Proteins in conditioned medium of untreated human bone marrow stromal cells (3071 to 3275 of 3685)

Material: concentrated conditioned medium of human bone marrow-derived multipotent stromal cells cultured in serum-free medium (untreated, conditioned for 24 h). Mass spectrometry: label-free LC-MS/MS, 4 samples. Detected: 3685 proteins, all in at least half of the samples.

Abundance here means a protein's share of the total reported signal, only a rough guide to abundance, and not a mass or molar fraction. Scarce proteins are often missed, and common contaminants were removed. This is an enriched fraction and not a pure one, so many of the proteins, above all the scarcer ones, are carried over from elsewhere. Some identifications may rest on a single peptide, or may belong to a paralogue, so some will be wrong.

| gene | accession | abundance (ppm) | detected in |
| --- | --- | --- | --- |
| CDK5 | Q00535 | 11 | 3/4 |
| TTC4 | O95801 | 11 | 2/4 |
| B3GLCT | Q6Y288 | 11 | 3/4 |
| EDC3 | Q96F86 | 11 | 3/4 |
| KRT7 | P08729 | 11 | 2/4 |
| THRAP3 | Q9Y2W1 | 11 | 4/4 |
| RAB34 | Q9BZG1 | 11 | 4/4 |
| ELP3 | Q9H9T3 | 11 | 3/4 |
| SRPRB | Q9Y5M8 | 11 | 3/4 |
| CPSF1 | Q10570 | 11 | 4/4 |
| SNX4 | O95219 | 11 | 3/4 |
| HLA-DQA2/HLA-DRA | P01906 | 11 | 2/4 |
| CLSTN2 | Q9H4D0 | 11 | 4/4 |
| ATF1/CREB1 | P18846 | 11 | 4/4 |
| PCID2 | Q5JVF3 | 11 | 4/4 |
| WIPF1 | O43516 | 11 | 4/4 |
| SLC16A7 | O60669 | 11 | 4/4 |
| TMEM43 | Q9BTV4 | 11 | 3/4 |
| NSDHL | Q15738 | 11 | 3/4 |
| EPHB4 | P54760 | 11 | 4/4 |
| WDR6 | Q9NNW5 | 10 | 3/4 |
| RHEB | Q15382 | 10 | 4/4 |
| USP8 | P40818 | 10 | 4/4 |
| IDH2 | P48735 | 10 | 4/4 |
| DHX38 | Q92620 | 10 | 3/4 |
| EIF2AK4 | Q9P2K8 | 10 | 3/4 |
| GSDME | O60443 | 10 | 3/4 |
| ST3GAL2 | Q16842 | 10 | 4/4 |
| FEN1 | P39748 | 10 | 4/4 |
| SNRPB2 | P08579 | 10 | 4/4 |
| SMTN | P53814 | 10 | 4/4 |
| COG6 | Q9Y2V7 | 10 | 4/4 |
| CSRP2 | Q16527 | 10 | 3/4 |
| RBM4 | Q9BWF3 | 10 | 4/4 |
| ASH2L | Q9UBL3 | 10 | 3/4 |
| TBC1D10B | Q4KMP7 | 10 | 4/4 |
| KLC2 | Q9H0B6 | 10 | 4/4 |
| VPS36 | Q86VN1 | 10 | 3/4 |
| KEAP1 | Q14145 | 10 | 3/4 |
| POLR1D | P0DPB6 | 10 | 3/4 |
| TIA1 | P31483 | 10 | 3/4 |
| POLR2B | P30876 | 10 | 4/4 |
| CAVIN2 | O95810 | 10 | 4/4 |
| CCAR1 | Q8IX12 | 10 | 3/4 |
| PDHB | P11177 | 10 | 4/4 |
| SULF2 | Q8IWU5 | 10 | 4/4 |
| LBH | Q53QV2 | 10 | 2/4 |
| SF3B6 | Q9Y3B4 | 10 | 3/4 |
| SLC2A3/SLC2A14 | P11169 | 10 | 3/4 |
| GPX8 | Q8TED1 | 10 | 3/4 |
| CYBRD1 | Q53TN4 | 10 | 4/4 |
| DPYD | Q12882 | 10 | 4/4 |
| STAT3 | P40763 | 10 | 4/4 |
| AAGAB | Q6PD74 | 10 | 3/4 |
| DNAJB6 | O75190 | 10 | 2/4 |
| MCM4 | P33991 | 10 | 3/4 |
| STAG2/STAG1 | Q8N3U4 | 10 | 3/4 |
| PDCL | Q13371 | 10 | 3/4 |
| CSMD2 | Q7Z408 | 10 | 4/4 |
| PLPP3 | O14495 | 10 | 2/4 |
| WASHC3 | Q9Y3C0 | 10 | 2/4 |
| COA6 | Q5JTJ3 | 10 | 3/4 |
| CORO1A | P31146 | 10 | 4/4 |
| MCM6 | Q14566 | 10 | 4/4 |
| EXOSC7 | Q15024 | 10 | 2/4 |
| FBN2 | P35556 | 9.9 | 3/4 |
| NRBF2 | Q96F24 | 9.9 | 2/4 |
| SEZ6L2 | Q6UXD5 | 9.9 | 2/4 |
| DPYS | Q14117 | 9.9 | 3/4 |
| TIMP4 | Q99727 | 9.9 | 4/4 |
| PIH1D1 | Q9NWS0 | 9.9 | 3/4 |
| RNF114 | Q9Y508 | 9.9 | 4/4 |
| EXOSC9 | Q06265 | 9.8 | 3/4 |
| GNAI1 | P63096 | 9.8 | 4/4 |
| COPS7B | Q9H9Q2 | 9.8 | 4/4 |
| CYHR1 | Q6ZMK1 | 9.8 | 3/4 |
| FIP1L1 | Q6UN15 | 9.8 | 4/4 |
| ALDH1B1 | P30837 | 9.8 | 2/4 |
| FHOD1 | Q9Y613 | 9.8 | 4/4 |
| RRP9 | O43818 | 9.8 | 4/4 |
| WASHC4 | Q2M389 | 9.8 | 3/4 |
| TM4SF1 | P30408 | 9.8 | 4/4 |
| FABP1 | P07148 | 9.8 | 2/4 |
| DYNLT1 | P63172 | 9.7 | 4/4 |
| UBR1 | Q8IWV7 | 9.7 | 4/4 |
| TNFAIP3 | P21580 | 9.7 | 4/4 |
| RBM10 | P98175 | 9.7 | 4/4 |
| WDR47 | O94967 | 9.7 | 3/4 |
| ANG | P03950 | 9.7 | 4/4 |
| STK39 | Q9UEW8 | 9.7 | 4/4 |
| CAB39L | Q9H9S4 | 9.7 | 2/4 |
| PRKAB1 | Q9Y478 | 9.7 | 3/4 |
| ABCF3 | Q9NUQ8 | 9.7 | 4/4 |
| TRIR | Q9BQ61 | 9.7 | 3/4 |
| IFT56 | A0AVF1 | 9.7 | 4/4 |
| NSMAF | Q92636 | 9.7 | 3/4 |
| SHPK | Q9UHJ6 | 9.6 | 4/4 |
| SLC7A5 | Q01650 | 9.6 | 3/4 |
| THBS4 | P35443 | 9.6 | 4/4 |
| CIAO2B | Q9Y3D0 | 9.6 | 4/4 |
| PMPCB | O75439 | 9.6 | 3/4 |
| SHC1 | P29353 | 9.6 | 4/4 |
| AP1S2 | P56377 | 9.5 | 3/4 |
| MCMBP | Q9BTE3 | 9.5 | 4/4 |
| OTULIN | Q96BN8 | 9.5 | 4/4 |
| DRG2 | P55039 | 9.5 | 3/4 |
| SEC24B | O95487 | 9.5 | 4/4 |
| KYAT1 | Q16773 | 9.4 | 3/4 |
| NECTIN3 | Q9NQS3 | 9.4 | 3/4 |
| JMJD6 | Q6NYC1 | 9.4 | 3/4 |
| VAMP2 | P63027 | 9.4 | 4/4 |
| DDX21 | Q9NR30 | 9.4 | 3/4 |
| TBC1D23 | Q9NUY8 | 9.4 | 3/4 |
| MAGED2 | Q9UNF1 | 9.4 | 3/4 |
| CPM | P14384 | 9.3 | 3/4 |
| TLN2 | Q9Y4G6 | 9.3 | 3/4 |
| MEGF6 | O75095 | 9.3 | 4/4 |
| CTTNBP2NL | Q9P2B4 | 9.3 | 3/4 |
| TARDBP | Q13148 | 9.3 | 4/4 |
| PIP4K2A | P48426 | 9.3 | 3/4 |
| COMMD1 | Q8N668 | 9.3 | 4/4 |
| UBR7 | Q8N806 | 9.3 | 3/4 |
| TMED3 | Q9Y3Q3 | 9.3 | 4/4 |
| LBP | P18428 | 9.2 | 2/4 |
| CST2 | P09228 | 9.2 | 4/4 |
| FDX2 | Q6P4F2 | 9.2 | 3/4 |
| NLE1 | Q9NVX2 | 9.2 | 4/4 |
| TMED5 | Q9Y3A6 | 9.2 | 3/4 |
| ARL6IP1 | Q15041 | 9.2 | 3/4 |
| GGPS1 | O95749 | 9.2 | 4/4 |
| DIS3 | Q9Y2L1 | 9.2 | 4/4 |
| TNPO3 | Q9Y5L0 | 9.2 | 4/4 |
| ATXN2 | Q99700 | 9.1 | 4/4 |
| RPP30 | P78346 | 9.1 | 3/4 |
| PLCG1 | P19174 | 9.1 | 2/4 |
| SRPK2 | P78362 | 9.1 | 3/4 |
| PI4K2A | Q9BTU6 | 9.1 | 3/4 |
| RSL1D1 | O76021 | 9.1 | 3/4 |
| CYFIP2 | Q96F07 | 9.1 | 2/4 |
| SMARCE1 | Q969G3 | 9.1 | 3/4 |
| PRKAA1 | Q13131 | 9.1 | 3/4 |
| TNFRSF10D | Q9UBN6 | 9 | 4/4 |
| EMC1 | Q8N766 | 9 | 4/4 |
| APOL2 | Q9BQE5 | 9 | 3/4 |
| GTF2A2 | P52657 | 9 | 3/4 |
| AMIGO2 | Q86SJ2 | 8.9 | 3/4 |
| TBC1D13 | Q9NVG8 | 8.9 | 4/4 |
| PTPN14 | Q15678 | 8.9 | 4/4 |
| GALK1 | P51570 | 8.9 | 3/4 |
| PTS | Q03393 | 8.9 | 3/4 |
| CWC15 | Q9P013 | 8.9 | 3/4 |
| DNAJC7 | Q99615 | 8.9 | 4/4 |
| PDZD11 | Q5EBL8 | 8.9 | 4/4 |
| UFSP2 | Q9NUQ7 | 8.9 | 3/4 |
| MBNL2/MBNL3/MBNL1 | Q5VZF2 | 8.9 | 3/4 |
| SIRT2 | Q8IXJ6 | 8.8 | 2/4 |
| MYBBP1A | Q9BQG0 | 8.8 | 3/4 |
| COMMD10 | Q9Y6G5 | 8.8 | 4/4 |
| RBBP5 | Q15291 | 8.8 | 4/4 |
| UBE2Q1 | Q7Z7E8 | 8.8 | 4/4 |
| GTF2F1 | P35269 | 8.8 | 4/4 |
| SCYL2 | Q6P3W7 | 8.8 | 4/4 |
| SCO1 | O75880 | 8.7 | 3/4 |
| LETM1 | O95202 | 8.7 | 3/4 |
| TMEM87A | Q8NBN3 | 8.7 | 2/4 |
| MT-CO2 | P00403 | 8.7 | 3/4 |
| COL11A1 | P12107 | 8.7 | 4/4 |
| MYD88 | Q99836 | 8.7 | 4/4 |
| DPH5 | Q9H2P9 | 8.7 | 3/4 |
| CHI3L2 | Q15782 | 8.7 | 4/4 |
| FKBP8 | Q14318 | 8.6 | 2/4 |
| PHKG2 | P15735 | 8.6 | 3/4 |
| BYSL | Q13895 | 8.6 | 3/4 |
| NUP54 | Q7Z3B4 | 8.6 | 3/4 |
| DCTN5 | Q9BTE1 | 8.6 | 4/4 |
| NMI | Q13287 | 8.6 | 4/4 |
| COX4I1 | P13073 | 8.6 | 2/4 |
| YIF1B | Q5BJH7 | 8.6 | 3/4 |
| PSD3 | Q9NYI0 | 8.6 | 4/4 |
| GOLT1B | Q9Y3E0 | 8.6 | 3/4 |
| SLC31A1 | O15431 | 8.5 | 2/4 |
| DNAJB1 | P25685 | 8.5 | 2/4 |
| PRPF40A | O75400 | 8.5 | 3/4 |
| PLEKHO2 | Q8TD55 | 8.5 | 3/4 |
| WDFY2 | Q96P53 | 8.5 | 3/4 |
| IGF2 | P01344 | 8.5 | 4/4 |
| CYB5A | P00167 | 8.4 | 4/4 |
| ARF5 | P84085 | 8.4 | 4/4 |
| SCAMP4 | Q969E2 | 8.4 | 3/4 |
| SASH1 | O94885 | 8.4 | 3/4 |
| SLC4A4 | Q9Y6R1 | 8.4 | 4/4 |
| GLS | O94925 | 8.4 | 2/4 |
| WDR54 | Q9H977 | 8.4 | 4/4 |
| GOLGA5 | Q8TBA6 | 8.4 | 4/4 |
| DOCK10 | Q96BY6 | 8.3 | 4/4 |
| ZFPL1 | O95159 | 8.3 | 3/4 |
| SAP18 | O00422 | 8.3 | 2/4 |
| NUP43 | Q8NFH3 | 8.3 | 3/4 |
| FCRLB | Q6BAA4 | 8.3 | 4/4 |
| MTM1/MTMR2 | Q13496 | 8.3 | 3/4 |
| MYO1E | Q12965 | 8.2 | 2/4 |
| GTF2F2 | P13984 | 8.2 | 3/4 |
| RAB5A | P20339 | 8.2 | 4/4 |
| PDPR | Q8NCN5 | 8.2 | 3/4 |
| PIK3R2 | O00459 | 8.2 | 3/4 |